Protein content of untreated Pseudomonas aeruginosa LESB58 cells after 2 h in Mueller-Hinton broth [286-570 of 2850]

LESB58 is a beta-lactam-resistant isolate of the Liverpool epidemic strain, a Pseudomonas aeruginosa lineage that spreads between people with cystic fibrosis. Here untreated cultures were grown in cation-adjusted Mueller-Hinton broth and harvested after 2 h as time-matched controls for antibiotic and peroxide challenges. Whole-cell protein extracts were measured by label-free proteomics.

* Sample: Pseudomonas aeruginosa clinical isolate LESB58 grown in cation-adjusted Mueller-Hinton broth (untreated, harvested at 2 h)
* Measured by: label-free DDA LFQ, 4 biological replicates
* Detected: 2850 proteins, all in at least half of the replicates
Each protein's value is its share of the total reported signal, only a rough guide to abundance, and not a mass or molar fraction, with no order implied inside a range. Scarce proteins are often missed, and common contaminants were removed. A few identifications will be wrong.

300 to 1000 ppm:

| gene | description |
| --- | --- |
| adhA | alcohol dehydrogenase |
| ahpF | Alkyl hydroperoxide reductase subunit F |
| algC | Phosphomannomutase/phosphoglucomutase |
| algP | Transcriptional regulatory protein AlgP |
| amgR | DNA-binding dual transcriptional regulator OmpR |
| arcC | Carbamate kinase |
| argB | Acetylglutamate kinase |
| argC | N-acetyl-gamma-glutamyl-phosphate reductase |
| argJ | Arginine biosynthesis bifunctional protein ArgJ |
| atpB | ATP synthase subunit a |
| atpC | ATP synthase epsilon chain |
| bamB | Outer membrane protein assembly factor BamB |
| bamD | Outer membrane protein assembly factor BamD |
| bkdA1 | 2-oxoisovalerate dehydrogenase subunit alpha |
| bkdB | Lipoamide acyltransferase component of branched-chain alpha-keto acid dehydrogenase complex |
| braC | Leucine-, isoleucine-, valine-, threonine-, and alanine-binding protein |
| carA | Carbamoyl phosphate synthase small chain |
| cc4 | Cytochrome c4 |
| ccoN1 | cytochrome-c oxidase |
| ccoO1 | Cytochrome c oxidase, cbb3-type, CcoO subunit |
| ccoP1 | Cbb3-type cytochrome c oxidase subunit |
| clpA | ATP-binding protease component ClpA |
| cmpX |  |
| cobW | Zinc chaperone CobW |
| creC | histidine kinase |
| dapA | 4-hydroxy-tetrahydrodipicolinate synthase |
| dapB | 4-hydroxy-tetrahydrodipicolinate reductase |
| dapD | 2,3,4,5-tetrahydropyridine-2,6-dicarboxylate N-succinyltransferase |
| der | GTPase Der |
| dksA | RNA polymerase-binding transcription factor DksA |
| dnaE | DNA polymerase III subunit alpha |
| exoS | Secreted exoenzyme S |
| fadA | 3-ketoacyl-CoA thiolase |
| fadD1 | Long-chain-fatty-acid--CoA ligase |
| fdnG | Formate dehydrogenase-O, major subunit |
| ffh | Signal recognition particle protein |
| fgtA | Flagellar glycosyl transferase, FgtA |
| fimV | Motility hub protein FimV |
| fleQ | Transcriptional regulator FleQ |
| fpr | Ferredoxin--NADP reductase |
| ftnA | Bacterial ferritin |
| ftsA | Cell division protein FtsA |
| ftsE | Cell division ATP-binding protein FtsE |
| ftsZ | Cell division protein FtsZ |
| fumC2 | Fumarate hydratase class II 2 |
| galU | UTP--glucose-1-phosphate uridylyltransferase |
| gatC | Glutamyl-tRNA(Gln) amidotransferase subunit C |
| glmM | Phosphoglucosamine mutase |
| glpD | Glycerol-3-phosphate dehydrogenase |
| glpK2 | Glycerol kinase 2 |
| glyS | Glycine--tRNA ligase beta subunit |
| gmhA | Phosphoheptose isomerase |
| gpmI | 2,3-bisphosphoglycerate-independent phosphoglycerate mutase |
| greA | Transcription elongation factor GreA |
| hemB | Delta-aminolevulinic acid dehydratase |
| hfq | RNA-binding protein Hfq |
| hisS | Histidine--tRNA ligase |
| hom | Homoserine dehydrogenase |
| htpX | Protease HtpX |
| ilvE | Branched-chain-amino-acid aminotransferase |
| ilvI | Acetolactate synthase |
| infA | Translation initiation factor IF-1 |
| iscS | Cysteine desulfurase IscS |
| ispG | 4-hydroxy-3-methylbut-2-en-1-yl diphosphate synthase (flavodoxin) |
| kdsA | 2-dehydro-3-deoxyphosphooctonate aldolase |
| kynU | Kynureninase |
| lepA | Elongation factor 4 |
| leuA | 2-isopropylmalate synthase |
| ligA | DNA ligase |
| liuA | Isovaleryl-CoA dehydrogenase, mitochondrial |
| lpdV | Dihydrolipoyl dehydrogenase |
| lptD | LPS-assembly protein LptD |
| lptE | LPS-assembly lipoprotein LptE |
| lpxC | UDP-3-O-acyl-N-acetylglucosamine deacetylase |
| lysC | Aspartokinase |
| map | Methionine aminopeptidase |
| metF | Methylenetetrahydrofolate reductase |
| metG | Methionine--tRNA ligase |
| mexA | Multidrug resistance protein MexA |
| mexR | Multidrug resistance operon repressor |
| murA | UDP-N-acetylglucosamine 1-carboxyvinyltransferase |
| nuh | Nonspecific ribonucleoside hydrolase |
| nuoF | NADH-quinone oxidoreductase subunit F |
| nuoG | NADH-quinone oxidoreductase subunit G |
| opgG | Glucans biosynthesis protein G |
| osmE | Osmotically inducible lipoprotein OsmE |
| PA0070 | Glycine zipper domain-containing protein |
| PA0122 | Hemolysin |
| PA0308 | Serine aminopeptidase S33 domain-containing protein |
| PA0315 | DUF4399 domain-containing protein |
| PA0506 | 3-methylmercaptopropionyl-CoA dehydrogenase |
| PA0794 | aconitate hydratase |
| PA0833 | OmpA-like domain-containing protein |
| PA1202 | Probable hydrolase |
| PA1342 | L-glutamate/L-aspartate-binding protein |
| PA1458 | Chemotaxis protein CheA |
| PA1464 | Probable purine-binding chemotaxis protein |
| PA1533 | Nucleoid-associated protein PA1533 |
| PA1677 | Isochorismatase-like domain-containing protein |
| PA1689 | Sulfatase N-terminal domain-containing protein |
| PA1750 | Phospho-2-dehydro-3-deoxyheptonate aldolase |
| PA1833 | Probable oxidoreductase |
| PA1969 | Peptidase inhibitor I78 family protein |
| PA2069 | Probable carbamoyl transferase |
| PA2491 | Probable oxidoreductase |
| PA2541 | Probable CDP-alcohol phosphatidyltransferase |
| PA2553 | Probable acyl-CoA thiolase |
| PA2815 | Acyl-coenzyme A dehydrogenase |
| PA3190 | Probable sugar-binding periplasmic protein |
| PA3327 | Probable non-ribosomal peptide synthetase |
| PA3533 | Glutaredoxin |
| PA3602 | Glutamate synthase domain-containing protein |
| PA3670 | Uncharacterized protein |
| PA3691 | DUF4398 domain-containing protein |
| PA3712 | Tellurite resistance TerB family protein |
| PA3822 | Sec translocon accessory complex subunit YajC |
| PA4078 | Probable nonribosomal peptide synthetase |
| PA4104 | DoxX family protein |
| PA4352 | UspA domain-containing protein |
| PA4395 | Cyclic di-GMP-binding protein PA4395 |
| PA4423 | Penicillin-binding protein activator |
| PA4426 | BON domain-containing protein |
| PA4431 | Ubiquinol-cytochrome c reductase iron-sulfur subunit |
| PA4463 | Ribosome hibernation promoting factor |
| PA4495 | DUF541 domain-containing protein |
| PA4576 | endopeptidase La |
| PA4621 | Probable oxidoreductase |
| PA4639 | Lipoprotein |
| PA4686 | Chromosome partitioning protein ParA |
| PA4738 | UPF0337 protein PA4738 |
| PA4739 | Osmotically-inducible protein Y |
| PA4842 | DUF2333 family protein |
| PA5005 | Probable carbamoyl transferase |
| PA5080 | Proline iminopeptidase |
| PA5134 | Probable carboxyl-terminal protease |
| PA5201 | S1 motif domain-containing protein |
| PA5245 | Glyoxalase |
| PA5436 | Biotin carboxylase |
| PA5445 | Probable coenzyme A transferase |
| panB2 | 3-methyl-2-oxobutanoate hydroxymethyltransferase 2 |
| parC | DNA topoisomerase 4 subunit A |
| pchD | Pyochelin synthase PchD |
| pchE | Pyochelin synthetase PchE |
| pctC | Methyl-accepting chemotaxis protein PctC |
| pepP | Xaa-Pro aminopeptidase |
| pgl | 6-phosphogluconolactonase |
| phaF | Polyhydroxyalkanoate synthesis protein PhaF |
| pheS | Phenylalanine--tRNA ligase alpha subunit |
| phhB | Pterin-4-alpha-carbinolamine dehydratase |
| phzF1 | Trans-2,3-dihydro-3-hydroxyanthranilate isomerase |
| pmbA | PmbA protein |
| pntAA | NAD(P) transhydrogenase subunit alpha part 1 |
| popB | Translocator protein PopB |
| popD | Translocator outer membrane protein PopD |
| potA | Spermidine/putrescine import ATP-binding protein PotA |
| ppk | Polyphosphate kinase |
| prfB | Peptide chain release factor 2 |
| proA | Gamma-glutamyl phosphate reductase |
| proC | Pyrroline-5-carboxylate reductase |
| ptsN | Nitrogen regulatory protein |
| purD | Phosphoribosylamine--glycine ligase |
| purF | Amidophosphoribosyltransferase |
| purH | Bifunctional purine biosynthesis protein PurH |
| purM | Phosphoribosylformylglycinamidine cyclo-ligase |
| rapA | RNA polymerase-associated protein RapA |
| rdgC | Recombination-associated protein RdgC |
| ribH | 6,7-dimethyl-8-ribityllumazine synthase |
| rmlA | Glucose-1-phosphate thymidylyltransferase |
| rmlB | dTDP-glucose 4,6-dehydratase |
| rnk | Nucleoside diphosphate kinase regulator |
| rnr | Ribonuclease R |
| rpmD | Large ribosomal subunit protein uL30 |
| rpmG | Large ribosomal subunit protein bL33 |
| rpoZ | DNA-directed RNA polymerase subunit omega |
| rpsT | Small ribosomal subunit protein bS20 |
| sdhC | Succinate dehydrogenase cytochrome b556 subunit |
| secY | Protein translocase subunit SecY |
| serS | Serine--tRNA ligase |
| spuD | Putrescine-binding periplasmic protein SpuD |
| spuI | Probable glutamine synthetase |
| ssb | Single-stranded DNA-binding protein |
| surA | Chaperone SurA |
| tal | Transaldolase |
| tolB | Tol-Pal system protein TolB |
| tolQ | Tol-Pal system protein TolQ |
| topA | DNA topoisomerase 1 |
| trpS | Tryptophan--tRNA ligase |
| UPI000188FFEC |  |
| ychF | Ribosome-binding ATPase YchF |
| yidC | Membrane protein insertase YidC |
| zipA | Cell division protein ZipA |

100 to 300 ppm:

| gene name | description |
| --- | --- |
| ambE | AMB antimetabolite synthetase AmbE |
| ampC | Beta-lactamase |
| aotJ | L-arginine-binding protein |
| bfmS | histidine kinase |
| bkdA2 | 2-oxoisovalerate dehydrogenase subunit beta |
| cbrB | Alginate biosynthesis transcriptional regulatory protein AlgB |
| chpA | Chemotaxis protein CheA |
| cycB | Cytochrome c5 |
| cysK | Cysteine synthase |
| cysS | Cysteine--tRNA ligase |
| dhcB | 3-oxoadipate CoA-transferase |
| dnaA | Chromosomal replication initiator protein DnaA |
| eda | 2-dehydro-3-deoxy-phosphogluconate aldolase |
| exaC |  |
| fbp | Fructose-1,6-bisphosphatase class 1 |
| folE2 | GTP cyclohydrolase 1 2 |
| fumC1 | Fumarate hydratase class II 1 |
| fur | Ferric uptake regulation protein |
| gcvP1 | Glycine dehydrogenase (decarboxylating) 1 |
| glmS | Glutamine--fructose-6-phosphate aminotransferase [isomerizing] |
| glmU | Bifunctional protein GlmU |
| glyQ | Glycine--tRNA ligase alpha subunit |
| hisB | Imidazoleglycerol-phosphate dehydratase |
| hldE | Bifunctional protein HldE |
| ilvA1 | L-threonine dehydratase |
| ilvD | Dihydroxy-acid dehydratase |
| kdpB | Potassium-transporting ATPase ATP-binding subunit |
| kynA | Tryptophan 2,3-dioxygenase |
| lipA | Lipoyl synthase |
| ltaE | Low specificity L-threonine aldolase |
| lysA | Diaminopimelate decarboxylase |
| metE | 5-methyltetrahydropteroyltriglutamate--homocysteine methyltransferase |
| mexE | Resistance-Nodulation-Cell Division (RND) multidrug efflux membrane fusion protein MexE |
| mliC | Membrane-bound lysozyme inhibitor of C-type lysozyme |
| nagZ | Beta-hexosaminidase |
| nfuA | Fe/S biogenesis protein NfuA |
| nqrF | Na(+)-translocating NADH-quinone reductase subunit F |
| nrdJa | Vitamin B12-dependent ribonucleotide reductase |
| nrdJb | ribonucleoside-diphosphate reductase |
| nuoC | NADH-quinone oxidoreductase subunit C/D |
| obg | GTPase Obg |
| oxyR | OxyR |
| PA0387 | dITP/XTP pyrophosphatase |
| PA0421 | Tryptophan 2-monooxygenase |
| PA0459 | Probable ClpA/B protease ATP binding subunit |
| PA0745 | Probable enoyl-CoA hydratase/isomerase |
| PA1069 | Tetratricopeptide repeat protein |
| PA1748 | Probable enoyl-CoA hydratase/isomerase |
| PA1767 | Inactive transglutaminase fused to 7 transmembrane helices |
| PA1772 | Putative 4-hydroxy-4-methyl-2-oxoglutarate aldolase |
| PA2116 | Putative hydro-lyase PA2116 |
| PA2378 | Probable aldehyde dehydrogenase |
| PA2540 | Bifunctional alpha/beta hydrolase/class I SAM-dependent methyltransferase |
| PA2575 | Nitroreductase domain-containing protein |
| PA2665 | Probable transcriptional regulator |
| PA2699 | Amidohydrolase 3 domain-containing protein |
| PA2800 | VacJ family lipoprotein |
| PA3031 | Lipoprotein YgdI/YgdR-like SH3-like domain-containing protein |
| PA3468 | Mechanosensing system component YbdG |
| PA3481 | Iron-sulfur cluster carrier protein |
| PA3647 | Skp-like protein |
| PA3801 | Ancillary SecYEG translocon subunit |
| PA4199 | 3-methylmercaptopropionyl-CoA dehydrogenase |
| PA4372 | Imelysin-like domain-containing protein |
| PA4400 | 8-oxo-dGTP diphosphatase |
| PA4667 | TPR repeat-containing protein PA4667 |
| PA5037 | SPOR domain-containing protein |
| PA5076 | Probable binding protein component of ABC transporter |
| PA5146 | AsmA domain-containing protein |
| PA5217 | Probable binding protein component of ABC iron transporter PA5217 |
| PA5258 | Heme biosynthesis operon protein HemX |
| panC | Pantothenate synthetase |
| pgi | Glucose-6-phosphate isomerase |
| pilQ | Fimbrial assembly protein PilQ |
| polA | DNA polymerase I |
| pqsD | Anthraniloyl-CoA anthraniloyltransferase |
| purT | Formate-dependent phosphoribosylglycinamide formyltransferase |
| relA | GTP pyrophosphokinase |
| ribB | 3,4-dihydroxy-2-butanone 4-phosphate synthase |
| rpmH | Large ribosomal subunit protein bL34 |
| rpoS | RNA polymerase sigma factor RpoS |
| secF | Protein translocase subunit SecF |
| secG | Protein-export membrane protein SecG |
| serC | Phosphoserine aminotransferase |
| speE1 | Polyamine aminopropyltransferase 1 |
| spoOJ | Probable chromosome-partitioning protein ParB |
| suhB | Nus factor SuhB |
| tssC1 | Type VI secretion system sheath protein TssC1 |
| ubiE | Ubiquinone/menaquinone biosynthesis C-methyltransferase UbiE |
| UPI000188FFEE |  |
| UPI00018A58B8 |  |
| uvrA | UvrABC system protein A |
| vfr | cAMP-activated global transcriptional regulator Vfr |
| xthA | Exodeoxyribonuclease III |